# HAPSTR1 – HUWE1-associated protein modifying stress responses 1, Homo sapiens

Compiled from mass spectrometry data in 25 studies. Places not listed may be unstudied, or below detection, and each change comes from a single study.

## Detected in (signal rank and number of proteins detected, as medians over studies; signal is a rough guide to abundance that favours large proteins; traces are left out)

• decidua — #1200 of 1900 (1 study)
• SCC13 cells — #3000 of 4400 (1 study)
• HFFF-TERT fibroblasts (Homo sapiens with human cytomegalovirus) — #3600 of 5800 (1 study)
• cervical squamous cell carcinoma cells — #4100 of 6300 (1 study)
• embryonic stem cells — #5000 of 7200 (1 study)
• HEK293T cells — #5200 of 7600 (1 study)
• 1321N1 cells — #6600 of 11000 (1 study)

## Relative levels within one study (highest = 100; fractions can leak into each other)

• CAL-51 cells 100, MCF7 cells 83, T47D cells 82, MDA-MB-157 cells 60, down to HCC38 cells 47
• CAL-33 cells 100, HEK293T cells 9, Jurkat cells 7, SK-N-AS cells 3

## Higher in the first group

• MG132 vs DMSO in cysteine-free medium — human HEK293T cells — 6x (n=4)
• elesclomol with CuCl2 vs vehicle (DMSO) — human HT-1080 fibrosarcoma cells — 2.4x (n=3)
• 8 uM Bortezomib (4 h) vs untreated, proliferative cells — human IMR90 lung fibroblasts — 4.7x (n=4)
• erdafitinib-resistant vs parental — human JMSU1 bladder cancer cells — 1.8x (n=3)
• chronic BRAF-inhibitor resistant vs parental, both DMSO-treated — human K029A melanoma cells — 1.9x (n=3)

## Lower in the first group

• A. baumannii outer membrane vesicles (100 μg/ml, 3 h) vs PBS — human A549 lung epithelial cells — 1.9x (n=5)
• influenza A virus infection (18 h) vs mock — human A549 cells — quantified only in mock (n=3)
• ancestral SARS-CoV-2 (3 days) vs UV-inactivated ancestral virus — human Calu-3 lung adenocarcinoma cells — 1.3x (n=3)
• ancestral SARS-CoV-2 (3 days) vs not infected — human Calu-3 lung adenocarcinoma cells — 1.4x (n=3)
• serum starvation (0.01% FBS, 1 day) vs complete medium — proliferative early-passage human IMR90 lung fibroblasts — quantified only in untreated (n=3)
• day 7 of differentiation vs day 0 iPSCs — human Ff-I01 iPSCs differentiated into hepatocyte-like cells in 2D culture — 1.6x (n=3)
• day 9 of differentiation vs day 0 iPSCs — human Ff-I01 iPSCs differentiated into hepatocyte-like cells in 2D culture — 1.7x (n=3)
• day 11 of differentiation vs day 0 iPSCs — human Ff-I01 iPSCs differentiated into hepatocyte-like cells in 2D culture — 2.2x (n=3)
• day 13 of differentiation vs day 0 iPSCs — human Ff-I01 iPSCs differentiated into hepatocyte-like cells in 2D culture — 2.8x (n=3)
• day 21 of differentiation vs day 0 iPSCs — human Ff-I01 iPSCs differentiated into hepatocyte-like cells in 2D culture — 4x (n=3)
• compound T (48 h) vs DMSO — human NCI-H660 cells — 1.6x (n=3)

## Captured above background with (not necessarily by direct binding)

• eGFP-HAPSTR1 pull-down vs eGFP alone, untreated — anti-GFP pull-downs from human RPE1-p53-/- cells expressing doxycycline-inducible eGFP-HAPSTR1 vs anti-GFP pull-downs from human RPE1-p53-/- cells expressing doxycycline-inducible eGFP — quantified only in HAPSTR1 (n=3)
• eGFP-HAPSTR1 pull-down vs eGFP alone, both treated with TAK-243 — anti-GFP pull-downs from human RPE1-p53-/- cells expressing doxycycline-inducible eGFP-HAPSTR1 vs anti-GFP pull-downs from human RPE1-p53-/- cells expressing doxycycline-inducible eGFP — quantified only in HAPSTR1 TAK-243 (n=3)
• eGFP-HAPSTR1-ΔA96 pull-down vs eGFP alone, untreated — anti-GFP pull-downs from human RPE1-p53-/- cells expressing doxycycline-inducible eGFP-HAPSTR1-ΔA96 vs anti-GFP pull-downs from human RPE1-p53-/- cells expressing doxycycline-inducible eGFP — quantified only in ΔA96 (n=3)
• eGFP-HAPSTR1-ΔA96 pull-down vs eGFP alone, both treated with TAK-243 — anti-GFP pull-downs from human RPE1-p53-/- cells expressing doxycycline-inducible eGFP-HAPSTR1-ΔA96 vs anti-GFP pull-downs from human RPE1-p53-/- cells expressing doxycycline-inducible eGFP — quantified only in ΔA96 TAK-243 (n=3)

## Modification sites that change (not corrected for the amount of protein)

• S167 phosphorylation (Q14CZ0): orthochromatic stage vs polychromatophilic stage — FACS-sorted erythroid cells from in vitro differentiation of human CD34+ hematopoietic stem and progenitor cells — 2.1x lower (n=4)
• S167 phosphorylation (Q14CZ0): cisplatin for 24 h vs untreated, V5-CT45 cells — human OVCAR5 ovarian cancer cells — 4x lower (n=4)
• S167 phosphorylation (Q14CZ0): 8 days vs 0 min of differentiation — human pluripotent stem cells differentiating into cerebral organoids — 1.4x lower (n=4)
• S266 phosphorylation (Q14CZ0): 30 min anti-IgM stimulation vs unstimulated, both with DMSO solvent — human BL-2 Burkitt lymphoma cells — 1.4x lower (n=2)
• S266 phosphorylation (Q14CZ0): vvDD-IL2 vaccinia virus infection vs mock — human PANC-1 pancreatic carcinoma cells — 2x lower (n=4)
• T264 phosphorylation (Q14CZ0): vvDD-IL2 vaccinia virus infection vs mock — human PANC-1 pancreatic carcinoma cells — 1.7x lower (n=4)